== AHSP – Alpha-hemoglobin-stabilizing protein in Homo sapiens [Q9NZD4] ==

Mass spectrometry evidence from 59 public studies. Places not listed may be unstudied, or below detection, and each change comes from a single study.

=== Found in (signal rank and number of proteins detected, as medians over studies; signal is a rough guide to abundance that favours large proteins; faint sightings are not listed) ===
• reticulocytes  no. 14 of 1200 (1 study)
• bone marrow reticulocytes  no. 18 of 1700 (1 study)
• vertebra  no. 120 of 5700 (1 study)
• red blood cells  no. 70 of 620 (6 studies, 43 to 170)
• pelvis bone marrow  no. 210 of 5500 (1 study)
• pelvis  no. 220 of 5400 (1 study)
• vertebra bone marrow  no. 390 of 5400 (1 study)
• skull bone marrow  no. 480 of 4300 (1 study)
• meninges  no. 460 of 3100 (1 study)
• mural thrombus  no. 390 of 1700 (1 study)
• thrombus  no. 500 of 2300 (1 study)
• skull  no. 830 of 4200 (2 studies, 140 to 1500)
• mobilized peripheral blood CD34+ cells  no. 1300 of 8300 (1 study)
• sonicate fluid  no. 480 of 1000 (1 study)
• placenta  no. 690 of 2000 (2 studies, 670 to 720)
• subcutaneous adipose tissue  no. 1000 of 3900 (3 studies, 700 to 1800)
• bone marrow plasma cells  no. 1400 of 5900 (1 study)
• nasal secretions  no. 870 of 1400 (1 study)
• blood  no. 1100 of 2000 (2 studies, 96 to 2000)
• lung  no. 1200 of 2500 (5 studies, 600 to 1800)
• tonsil  no. 1200 of 2200 (1 study)
• visceral adipose tissue  no. 1100 of 1600 (1 study)
• seminal vesicle  no. 1200 of 1800 (1 study)
• breast  no. 2500 of 7300 (1 study)
• skin  no. 1600 of 2600 (2 studies, 1200 to 1900)
• neutrophils  no. 2400 of 5000 (1 study)
• myocardium  no. 1900 of 2800 (1 study)
• skeletal muscle  no. 2000 of 3000 (2 studies, 1100 to 2900)
• frontal lobe  no. 2100 of 3000 (1 study)
• thyroid gland  no. 2400 of 4000 (1 study)
• ovarian tumor  no. 3900 of 8900 (1 study)
• blood neutrophils  no. 2700 of 4000 (1 study)
• adrenal gland  no. 3200 of 5600 (2 studies, 2000 to 4500)
• AML cells  no. 3400 of 6000 (1 study)
• high-grade glioma  no. 3100 of 4600 (1 study)
• peripheral blood leukemia cells  no. 3500 of 5700 (2 studies, 3200 to 3800)
• left atrium  no. 3500 of 5300 (1 study)
• synovial membrane  no. 4100 of 7000 (1 study)
• liver  no. 3400 of 4900 (4 studies, 1400 to 3600)
• peripheral blood mononuclear cells  no. 4200 of 6300 (1 study)
• melanoma  no. 4700 of 7300 (1 study)
• colorectal tumor  no. 5600 of 10000 (1 study)
• head and neck squamous cell carcinoma tumor  no. 5600 of 9200 (1 study)

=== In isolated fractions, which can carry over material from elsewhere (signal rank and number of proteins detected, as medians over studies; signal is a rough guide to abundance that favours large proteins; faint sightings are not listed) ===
• blood, depleted of abundant proteins  no. 82 of 1100 (1 study)

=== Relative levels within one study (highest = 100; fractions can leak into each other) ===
• vertebra 100, skull 75, pelvis 47
• white adipose tissue 100, stromal vascular fraction 21
• reticulocytes 100, bone marrow reticulocytes 71, red blood cells 19

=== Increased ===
• subarachnoid hemorrhage vs control, in cerebrospinal fluid from human patients: 2.4x (n=4)
• late basophilic stage vs proerythroblast/early basophilic stage, in FACS-sorted erythroid cells from in vitro differentiation of human CD34+ hematopoietic stem and progenitor cells: 1.7x (n=4)
• polychromatophilic stage vs late basophilic stage, in FACS-sorted erythroid cells from in vitro differentiation of human CD34+ hematopoietic stem and progenitor cells: 2x (n=4)
• orthochromatic stage vs polychromatophilic stage, in FACS-sorted erythroid cells from in vitro differentiation of human CD34+ hematopoietic stem and progenitor cells: 1.7x (n=4)
• 14 days on 2D polystyrene vs day 0, in CD34-positive hematopoietic stem cells from mobilized peripheral blood of healthy donors, expanded in vitro: 5.1x (n=4)
• 14 days on 3D PDMS scaffolds vs day 0, in CD34-positive hematopoietic stem cells from mobilized peripheral blood of healthy donors, expanded in vitro: 3.3x (n=4)
• aneurysm tissue without thrombus vs control aorta, in infrarenal abdominal aorta tissue from human adults: 17x (n=5)
• LIN28A shRNA knockdown vs scrambled shRNA, in human imatinib-resistant ImR K562 cells transduced with shRNA: 1.6x (n=3)
• 2 days after wounding vs 1 day after wounding, in full-thickness skin biopsies from leg wounds of healthy older adults: 3x (n=14)
• 7 days after wounding vs 1 day after wounding, in full-thickness skin biopsies from leg wounds of healthy older adults: 2.6x (n=14)
• CKD stage 3 vs healthy controls, in urine of adult people: 5.1x (n=6)
• CKD stage 5 vs healthy controls, in urine of adult people: 6.2x (n=6)
• CKD stage 5 vs CKD stage 1, in urine of adult people: 3x (n=9)
• reconditioning with whole blood vs decellularized, in tissue-engineered human veins: 4.5x (n=15)

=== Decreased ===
• adrenocortical tumour vs normal adrenal tissue, in adrenal gland tissue from children: 2.9x (n=32)
• triple-negative breast tumor vs matched adjacent non-tumor tissue, in surgically resected breast tissue from patients with triple-negative breast cancer: 14x (n=9)
• TM9SF2 knockdown vs non-targeting shRNA control, in human H460 lung cancer cells: 1.8x (n=3)
• lung adenocarcinoma vs matched adjacent normal lung, in surgically resected lung tissue from lung adenocarcinoma patients: 3x (n=22)
• lung tumor vs normal tumor-adjacent tissue, in lung tissue of non-small cell lung cancer patients: 4.1x (n=25)
• erythrocytes vs circulating reticulocytes, in human erythrocytes isolated from peripheral blood vs human circulating reticulocytes isolated from peripheral blood: 5.3x (n=4)

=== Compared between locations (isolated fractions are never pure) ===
• red blood cells vs dermal interstitial fluid, in Homo sapiens: 15x higher (n=5)

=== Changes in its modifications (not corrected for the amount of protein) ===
• K5 ubiquitylation (GlyGly on lysine) (Q9NZD4): atrial fibrillation vs sinus rhythm, in left atrial appendage tissue of patients undergoing cardiac valve surgery: 2x lower (n=3)